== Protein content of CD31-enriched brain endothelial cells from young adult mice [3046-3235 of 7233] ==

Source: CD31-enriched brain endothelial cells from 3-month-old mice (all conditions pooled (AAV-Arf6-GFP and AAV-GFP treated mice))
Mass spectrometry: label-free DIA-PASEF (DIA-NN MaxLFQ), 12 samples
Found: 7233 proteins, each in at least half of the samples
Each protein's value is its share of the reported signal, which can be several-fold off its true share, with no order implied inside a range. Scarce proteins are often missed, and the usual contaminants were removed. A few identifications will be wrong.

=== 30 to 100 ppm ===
{"Symbol": "2310061I04Rik", "Protein id": "B8JJ69", "Name": "RIKEN cDNA 2310061I04 gene"}
{"Symbol": "Aarsd1", "Protein id": "Q3THG9", "Name": "Alanyl-tRNA editing protein Aarsd1"}
{"Symbol": "Acbd5", "Protein id": "Q5XG73", "Name": "Acyl-CoA-binding domain-containing protein 5"}
{"Symbol": "Akt2", "Protein id": "Q60823", "Name": "RAC-beta serine/threonine-protein kinase"}
{"Symbol": "Alg9", "Protein id": "Q8VDI9", "Name": "Alpha-1,2-mannosyltransferase ALG9"}
{"Symbol": "Amfr", "Protein id": "Q9R049", "Name": "E3 ubiquitin-protein ligase AMFR"}
{"Symbol": "Ank1", "Protein id": "Q02357", "Name": "Ankyrin-1"}
{"Symbol": "Anxa1", "Protein id": "P10107", "Name": "Annexin A1"}
{"Symbol": "Appl2", "Protein id": "Q8K3G9", "Name": "DCC-interacting protein 13-beta"}
{"Symbol": "Arhgef12", "Protein id": "Q8R4H2", "Name": "Rho guanine nucleotide exchange factor 12"}
{"Symbol": "Arhgef17", "Protein id": "Q80U35", "Name": "Rho guanine nucleotide exchange factor 17"}
{"Symbol": "Arl2bp", "Protein id": "Q9D385", "Name": "ADP-ribosylation factor-like protein 2-binding protein"}
{"Symbol": "Arl6ip1", "Protein id": "Q9JKW0", "Name": "ADP-ribosylation factor-like protein 6-interacting protein 1"}
{"Symbol": "Atg5", "Protein id": "Q99J83", "Name": "Autophagy protein 5"}
{"Symbol": "Atp11a", "Protein id": "P98197", "Name": "Phospholipid-transporting ATPase IH"}
{"Symbol": "B4galt4", "Protein id": "Q9JJ04", "Name": "Beta-1,4-galactosyltransferase 4"}
{"Symbol": "Baiap2", "Protein id": "Q8BKX1", "Name": "BAR/IMD domain-containing adapter protein 2"}
{"Symbol": "Castor1", "Protein id": "Q9CWQ8", "Name": "Cytosolic arginine sensor for mTORC1 subunit 1"}
{"Symbol": "Cbl", "Protein id": "P22682", "Name": "E3 ubiquitin-protein ligase CBL"}
{"Symbol": "Cbx3", "Protein id": "P23198", "Name": "Chromobox protein homolog 3"}
{"Symbol": "Ccnl1", "Protein id": "Q52KE7", "Name": "Cyclin-L1"}
{"Symbol": "Cdk5rap3", "Protein id": "Q99LM2", "Name": "CDK5 regulatory subunit-associated protein 3"}
{"Symbol": "Cfap52", "Protein id": "Q5F201", "Name": "Cilia- and flagella-associated protein 52"}
{"Symbol": "Chmp5", "Protein id": "Q9D7S9", "Name": "Charged multivesicular body protein 5"}
{"Symbol": "Clcn4", "Protein id": "Q61418", "Name": "H(+)/Cl(-) exchange transporter 4"}
{"Symbol": "Cog5", "Protein id": "Q8C0L8", "Name": "Conserved oligomeric Golgi complex subunit 5"}
{"Symbol": "Cog7", "Protein id": "Q3UM29", "Name": "Conserved oligomeric Golgi complex subunit 7"}
{"Symbol": "Crygn", "Protein id": "Q8VHL5", "Name": "Gamma-crystallin N"}
{"Symbol": "Cstf2/Cstf2t", "Protein id": "Q8BIQ5", "Name": "Cleavage stimulation factor subunit 2"}
{"Symbol": "Cul2", "Protein id": "Q9D4H8", "Name": "Cullin-2"}
{"Symbol": "Dcaf7", "Protein id": "P61963", "Name": "DDB1- and CUL4-associated factor 7"}
{"Symbol": "Dcxr", "Protein id": "Q91X52", "Name": "L-xylulose reductase"}
{"Symbol": "Dennd3", "Protein id": "A2RT67", "Name": "DENN domain-containing protein 3"}
{"Symbol": "Dhodh", "Protein id": "O35435", "Name": "Dihydroorotate dehydrogenase (quinone), mitochondrial"}
{"Symbol": "Dnajb14", "Protein id": "Q149L6", "Name": "DnaJ homolog subfamily B member 14"}
{"Symbol": "Dnajc7", "Protein id": "Q9QYI3", "Name": "DnaJ homolog subfamily C member 7"}
{"Symbol": "Dock4", "Protein id": "P59764", "Name": "Dedicator of cytokinesis protein 4"}
{"Symbol": "Dpcd", "Protein id": "Q8BPA8", "Name": "Protein DPCD"}
{"Symbol": "Dpp8", "Protein id": "Q80YA7", "Name": "Dipeptidyl peptidase 8"}
{"Symbol": "Drg1", "Protein id": "P32233", "Name": "Developmentally-regulated GTP-binding protein 1"}
{"Symbol": "Ehhadh", "Protein id": "Q9DBM2", "Name": "Peroxisomal bifunctional enzyme"}
{"Symbol": "Eif2a", "Protein id": "Q8BJW6", "Name": "Eukaryotic translation initiation factor 2A"}
{"Symbol": "Elmo1", "Protein id": "Q8BPU7", "Name": "Engulfment and cell motility protein 1"}
{"Symbol": "Elp1", "Protein id": "Q7TT37", "Name": "Elongator complex protein 1"}
{"Symbol": "Eng", "Protein id": "Q63961", "Name": "Endoglin"}
{"Symbol": "Eppk1", "Protein id": "Q8R0W0", "Name": "Epiplakin"}
{"Symbol": "Erg28", "Protein id": "Q9ERY9", "Name": "Ergosterol biosynthetic protein 28 homolog"}
{"Symbol": "Erlin1", "Protein id": "Q91X78", "Name": "Erlin-1"}
{"Symbol": "Exoc1", "Protein id": "Q8R3S6", "Name": "Exocyst complex component 1"}
{"Symbol": "Faf1", "Protein id": "P54731", "Name": "FAS-associated factor 1"}
{"Symbol": "Frg1", "Protein id": "P97376", "Name": "Protein FRG1"}
{"Symbol": "Ftl1", "Protein id": "P29391", "Name": "Ferritin light chain 1"}
{"Symbol": "Gfod2", "Protein id": "Q9CYH5", "Name": "Glucose-fructose oxidoreductase domain-containing protein 2"}
{"Symbol": "Gfus", "Protein id": "P23591", "Name": "GDP-L-fucose synthase"}
{"Symbol": "Gpx7", "Protein id": "Q99LJ6", "Name": "Glutathione peroxidase 7"}
{"Symbol": "Grcc10", "Protein id": "O35127", "Name": "Protein C10"}
{"Symbol": "Grk3/Grk2", "Protein id": "Q3UYH7", "Name": "G protein-coupled receptor kinase 3"}
{"Symbol": "Gsk3b", "Protein id": "Q9WV60", "Name": "Glycogen synthase kinase-3 beta"}
{"Symbol": "Gtf2a1", "Protein id": "Q99PM3", "Name": "Transcription initiation factor IIA subunit 1"}
{"Symbol": "Gtpbp4", "Protein id": "Q99ME9", "Name": "GTP-binding protein 4"}
{"Symbol": "Guk1", "Protein id": "Q64520", "Name": "Guanylate kinase"}
{"Symbol": "Hccs", "Protein id": "P53702", "Name": "Holocytochrome c-type synthase"}
{"Symbol": "Herc4", "Protein id": "Q6PAV2", "Name": "Probable E3 ubiquitin-protein ligase HERC4"}
{"Symbol": "Hfe", "Protein id": "P70387", "Name": "Hereditary hemochromatosis protein homolog"}
{"Symbol": "Igsf8", "Protein id": "Q8R366", "Name": "Immunoglobulin superfamily member 8"}
{"Symbol": "Igtp", "Protein id": "Q9DCE9", "Name": "Immunity-related GTPase family M protein 3"}
{"Symbol": "Iigp1", "Protein id": "Q9QZ85", "Name": "Interferon-inducible GTPase 1"}
{"Symbol": "Ipo4", "Protein id": "Q8VI75", "Name": "Importin-4"}
{"Symbol": "Itfg1", "Protein id": "Q99KW9", "Name": "T-cell immunomodulatory protein"}
{"Symbol": "Itga5", "Protein id": "P11688", "Name": "Integrin alpha-5"}
{"Symbol": "Itpk1", "Protein id": "Q8BYN3", "Name": "Inositol-tetrakisphosphate 1-kinase"}
{"Symbol": "Kcnab2", "Protein id": "P62482", "Name": "Voltage-gated potassium channel subunit beta-2"}
{"Symbol": "Lamtor2", "Protein id": "Q9JHS3", "Name": "Ragulator complex protein LAMTOR2"}
{"Symbol": "Lancl2", "Protein id": "Q9JJK2", "Name": "LanC-like protein 2"}
{"Symbol": "Larp1", "Protein id": "Q6ZQ58", "Name": "La-related protein 1"}
{"Symbol": "Ldah", "Protein id": "Q8BVA5", "Name": "Lipid droplet-associated hydrolase"}
{"Symbol": "Lipa", "Protein id": "Q9Z0M5", "Name": "Lysosomal acid lipase/cholesteryl ester hydrolase"}
{"Symbol": "Lmcd1", "Protein id": "Q8VEE1", "Name": "LIM and cysteine-rich domains protein 1"}
{"Symbol": "Lsm12", "Protein id": "Q9D0R8", "Name": "Protein LSM12"}
{"Symbol": "Map3k20", "Protein id": "Q9ESL4", "Name": "Mitogen-activated protein kinase kinase kinase 20"}
{"Symbol": "Map7d1", "Protein id": "A2AJI0", "Name": "MAP7 domain-containing protein 1"}
{"Symbol": "Mdp1", "Protein id": "Q9D967", "Name": "Magnesium-dependent phosphatase 1"}
{"Symbol": "Mff", "Protein id": "Q6PCP5", "Name": "Mitochondrial fission factor"}
{"Symbol": "Mfge8", "Protein id": "P21956", "Name": "Lactadherin"}
{"Symbol": "Mfn1", "Protein id": "Q811U4", "Name": "Mitofusin-1"}
{"Symbol": "Mprip", "Protein id": "P97434", "Name": "Myosin phosphatase Rho-interacting protein"}
{"Symbol": "Mrpl14", "Protein id": "Q9D1I6", "Name": "Large ribosomal subunit protein uL14m"}
{"Symbol": "Mrpl17", "Protein id": "Q9D8P4", "Name": "Large ribosomal subunit protein bL17m"}
{"Symbol": "Mrpl22", "Protein id": "Q8BU88", "Name": "Large ribosomal subunit protein uL22m"}
{"Symbol": "Mrpl38", "Protein id": "Q8K2M0", "Name": "Large ribosomal subunit protein mL38"}
{"Symbol": "Mrpl49", "Protein id": "Q9CQ40", "Name": "Large ribosomal subunit protein mL49"}
{"Symbol": "Mrps2", "Protein id": "Q924T2", "Name": "Small ribosomal subunit protein uS2m"}
{"Symbol": "Mrrf", "Protein id": "Q9D6S7", "Name": "Ribosome-recycling factor, mitochondrial"}
{"Symbol": "Mrtfb", "Protein id": "P59759", "Name": "Myocardin-related transcription factor B"}
{"Symbol": "Mthfd1l", "Protein id": "Q3V3R1", "Name": "Monofunctional C1-tetrahydrofolate synthase, mitochondrial"}
{"Symbol": "Mtmr10", "Protein id": "Q7TPM9", "Name": "Myotubularin-related protein 10"}
{"Symbol": "Myh4", "Protein id": "Q5SX39", "Name": "Myosin-4"}
{"Symbol": "Napb", "Protein id": "P28663", "Name": "Beta-soluble NSF attachment protein"}
{"Symbol": "Ncbp1", "Protein id": "Q3UYV9", "Name": "Nuclear cap-binding protein subunit 1"}
{"Symbol": "Necap2", "Protein id": "Q9D1J1", "Name": "Adaptin ear-binding coat-associated protein 2"}
{"Symbol": "Nostrin", "Protein id": "Q6WKZ7", "Name": "Nostrin"}
{"Symbol": "Npc2", "Protein id": "Q9Z0J0", "Name": "NPC intracellular cholesterol transporter 2"}
{"Symbol": "Nr3c1", "Protein id": "P06537", "Name": "Glucocorticoid receptor"}
{"Symbol": "Nrf1", "Protein id": "Q9WU00", "Name": "Nuclear respiratory factor 1"}
{"Symbol": "Nt5c3a", "Protein id": "Q9D020", "Name": "Cytosolic 5'-nucleotidase 3A"}
{"Symbol": "Nt5c3b", "Protein id": "Q3UFY7", "Name": "7-methylguanosine phosphate-specific 5'-nucleotidase"}
{"Symbol": "Nubpl", "Protein id": "Q9CWD8", "Name": "Iron-sulfur cluster transfer protein NUBPL"}
{"Symbol": "Nudt3", "Protein id": "Q9JI46", "Name": "Diphosphoinositol polyphosphate phosphohydrolase 1"}
{"Symbol": "Nup58", "Protein id": "Q8R332", "Name": "Nucleoporin p58/p45"}
{"Symbol": "Oga", "Protein id": "Q9EQQ9", "Name": "Protein O-GlcNAcase"}
{"Symbol": "Papss1", "Protein id": "Q60967", "Name": "Bifunctional 3'-phosphoadenosine 5'-phosphosulfate synthase 1"}
{"Symbol": "Pdcl3", "Protein id": "Q8BVF2", "Name": "Phosducin-like protein 3"}
{"Symbol": "Pdia5", "Protein id": "Q921X9", "Name": "Protein disulfide-isomerase A5"}
{"Symbol": "Pdlim3", "Protein id": "O70209", "Name": "PDZ and LIM domain protein 3"}
{"Symbol": "Pelp1", "Protein id": "Q9DBD5", "Name": "Proline-, glutamic acid- and leucine-rich protein 1"}
{"Symbol": "Phpt1", "Protein id": "Q9DAK9", "Name": "14 kDa phosphohistidine phosphatase"}
{"Symbol": "Pigu", "Protein id": "Q8K358", "Name": "GPI-anchor transamidase component PIGU"}
{"Symbol": "Pik3c3", "Protein id": "Q6PF93", "Name": "Phosphatidylinositol 3-kinase catalytic subunit type 3"}
{"Symbol": "Pik3r4", "Protein id": "Q8VD65", "Name": "Phosphoinositide 3-kinase regulatory subunit 4"}
{"Symbol": "Pin1", "Protein id": "Q9QUR7", "Name": "Peptidyl-prolyl cis-trans isomerase NIMA-interacting 1"}
{"Symbol": "Pkn2", "Protein id": "Q8BWW9", "Name": "Serine/threonine-protein kinase N2"}
{"Symbol": "Pls1", "Protein id": "Q3V0K9", "Name": "Plastin-1"}
{"Symbol": "Polr2b", "Protein id": "Q8CFI7", "Name": "DNA-directed RNA polymerase II subunit RPB2"}
{"Symbol": "Polr2h", "Protein id": "Q923G2", "Name": "DNA-directed RNA polymerases I, II, and III subunit RPABC3"}
{"Symbol": "Pon1", "Protein id": "P52430", "Name": "Serum paraoxonase/arylesterase 1"}
{"Symbol": "Ppp1r8", "Protein id": "Q8R3G1", "Name": "Nuclear inhibitor of protein phosphatase 1"}
{"Symbol": "Prkcb", "Protein id": "P68404", "Name": "Protein kinase C beta type"}
{"Symbol": "Prom1", "Protein id": "O54990", "Name": "Prominin-1"}
{"Symbol": "Prorsd1", "Protein id": "Q9D820", "Name": "Prolyl-tRNA synthetase associated domain-containing protein 1"}
{"Symbol": "Prune1", "Protein id": "Q8BIW1", "Name": "Exopolyphosphatase PRUNE1"}
{"Symbol": "Ptcd3", "Protein id": "Q14C51", "Name": "Small ribosomal subunit protein mS39"}
{"Symbol": "Ptdss2", "Protein id": "Q9Z1X2", "Name": "Phosphatidylserine synthase 2"}
{"Symbol": "Ptgs1", "Protein id": "P22437", "Name": "Prostaglandin G/H synthase 1"}
{"Symbol": "Pvalb", "Protein id": "P32848", "Name": "Parvalbumin alpha"}
{"Symbol": "QNG1", "Protein id": "G3X8U3", "Name": "Queuosine 5'-phosphate N-glycosylase/hydrolase"}
{"Symbol": "Qrsl1", "Protein id": "Q9CZN8", "Name": "Glutamyl-tRNA(Gln) amidotransferase subunit A, mitochondrial"}
{"Symbol": "Rab3gap1", "Protein id": "Q80UJ7", "Name": "Rab3 GTPase-activating protein catalytic subunit"}
{"Symbol": "Rab3gap2", "Protein id": "Q8BMG7", "Name": "Rab3 GTPase-activating protein non-catalytic subunit"}
{"Symbol": "Rbm4", "Protein id": "Q8C7Q4", "Name": "RNA-binding protein 4"}
{"Symbol": "Rhob", "Protein id": "P62746", "Name": "Rho-related GTP-binding protein RhoB"}
{"Symbol": "Romo1", "Protein id": "P60603", "Name": "Reactive oxygen species modulator 1"}
{"Symbol": "Rpl34", "Protein id": "Q9D1R9", "Name": "Large ribosomal subunit protein eL34"}
{"Symbol": "Rreb1", "Protein id": "Q3UH06", "Name": "Ras-responsive element-binding protein 1"}
{"Symbol": "Sardh", "Protein id": "Q99LB7", "Name": "Sarcosine dehydrogenase, mitochondrial"}
{"Symbol": "Scrib", "Protein id": "Q80U72", "Name": "Protein scribble homolog"}
{"Symbol": "Sdhd", "Protein id": "Q9CXV1", "Name": "Succinate dehydrogenase [ubiquinone] cytochrome b small subunit, mitochondrial"}
{"Symbol": "Sf3a2", "Protein id": "Q62203", "Name": "Splicing factor 3A subunit 2"}
{"Symbol": "Shank3", "Protein id": "Q4ACU6", "Name": "SH3 and multiple ankyrin repeat domains protein 3"}
{"Symbol": "Skic2", "Protein id": "Q6NZR5", "Name": "Superkiller complex protein 2"}
{"Symbol": "Slc25a23", "Protein id": "Q6GQS1", "Name": "Mitochondrial adenyl nucleotide antiporter SLC25A23"}
{"Symbol": "Slc25a25", "Protein id": "A2ASZ8", "Name": "Mitochondrial adenyl nucleotide antiporter SLC25A25"}
{"Symbol": "Smarca4/Smarca2", "Protein id": "Q3TKT4", "Name": "SWI/SNF-related matrix-associated actin-dependent regulator of chromatin subfamily A member 4"}
{"Symbol": "Smchd1", "Protein id": "Q6P5D8", "Name": "Structural maintenance of chromosomes flexible hinge domain-containing protein 1"}
{"Symbol": "Spryd7", "Protein id": "Q3TFQ1", "Name": "SPRY domain-containing protein 7"}
{"Symbol": "Src", "Protein id": "P05480", "Name": "Proto-oncogene tyrosine-protein kinase Src"}
{"Symbol": "Srpra", "Protein id": "Q9DBG7", "Name": "Signal recognition particle receptor subunit alpha"}
{"Symbol": "Stk24", "Protein id": "Q99KH8", "Name": "Serine/threonine-protein kinase 24"}
{"Symbol": "Strip1", "Protein id": "Q8C079", "Name": "Striatin-interacting protein 1"}
{"Symbol": "Stx8", "Protein id": "O88983", "Name": "Syntaxin-8"}
{"Symbol": "SWISS-PROT:Q04695", "Protein id": "CON99", "Name": ""}
{"Symbol": "Tarbp1", "Protein id": "E9Q368", "Name": "tRNA (guanosine(18)-2'-O)-methyltransferase TARBP1"}
{"Symbol": "Tbc1d24", "Protein id": "Q3UUG6", "Name": "TBC1 domain family member 24"}
{"Symbol": "Tha1", "Protein id": "Q6XPS7", "Name": "L-threonine aldolase"}
{"Symbol": "Thnsl1", "Protein id": "Q8BH55", "Name": "Threonine synthase-like 1"}
{"Symbol": "Timm10b", "Protein id": "Q9WV96", "Name": "Mitochondrial import inner membrane translocase subunit Tim10 B"}
{"Symbol": "Tm9sf1", "Protein id": "Q9DBU0", "Name": "Transmembrane 9 superfamily member 1"}
{"Symbol": "Tmem168", "Protein id": "Q91VX9", "Name": "Transmembrane protein 168"}
{"Symbol": "Tmem176b", "Protein id": "Q9R1Q6", "Name": "Transmembrane protein 176B"}
{"Symbol": "Tmem245", "Protein id": "B1AZA5", "Name": "Transmembrane protein 245"}
{"Symbol": "Tor1b", "Protein id": "Q9ER41", "Name": "Torsin-1B"}
{"Symbol": "Tprkb", "Protein id": "Q8QZZ7", "Name": "EKC/KEOPS complex subunit Tprkb"}
{"Symbol": "Trappc12", "Protein id": "Q8K2L8", "Name": "Trafficking protein particle complex subunit 12"}
{"Symbol": "TREMBL:Q05B55", "Protein id": "CON130", "Name": ""}
{"Symbol": "TREMBL:Q2KIT0", "Protein id": "CON60", "Name": ""}
{"Symbol": "Tspan13", "Protein id": "Q9D8C2", "Name": "Tetraspanin-13"}
{"Symbol": "Tubb6", "Protein id": "Q922F4", "Name": "Tubulin beta-6 chain"}
{"Symbol": "Uba6", "Protein id": "Q8C7R4", "Name": "Ubiquitin-like modifier-activating enzyme 6"}
{"Symbol": "Ube2h", "Protein id": "P62257", "Name": "Ubiquitin-conjugating enzyme E2 H"}
{"Symbol": "Ube2q1", "Protein id": "Q7TSS2", "Name": "Ubiquitin-conjugating enzyme E2 Q1"}
{"Symbol": "Ubxn1", "Protein id": "Q922Y1", "Name": "UBX domain-containing protein 1"}
{"Symbol": "Ubxn4", "Protein id": "Q8VCH8", "Name": "UBX domain-containing protein 4"}
{"Symbol": "Umps", "Protein id": "P13439", "Name": "Uridine 5'-monophosphate synthase"}
{"Symbol": "Usp47", "Protein id": "Q8BY87", "Name": "Ubiquitin carboxyl-terminal hydrolase 47"}
{"Symbol": "Vamp8", "Protein id": "O70404", "Name": "Vesicle-associated membrane protein 8"}
{"Symbol": "Vps16", "Protein id": "Q920Q4", "Name": "Vacuolar protein sorting-associated protein 16 homolog"}
{"Symbol": "Washc4", "Protein id": "Q3UMB9", "Name": "WASH complex subunit 4"}
{"Symbol": "Wdr18", "Protein id": "Q4VBE8", "Name": "WD repeat-containing protein 18"}
{"Symbol": "Wdr44", "Protein id": "Q6NVE8", "Name": "WD repeat-containing protein 44"}
{"Symbol": "Wdsub1", "Protein id": "Q9D0I6", "Name": "WD repeat, SAM and U-box domain-containing protein 1"}
{"Symbol": "Xpnpep3", "Protein id": "B7ZMP1", "Name": "Xaa-Pro aminopeptidase 3"}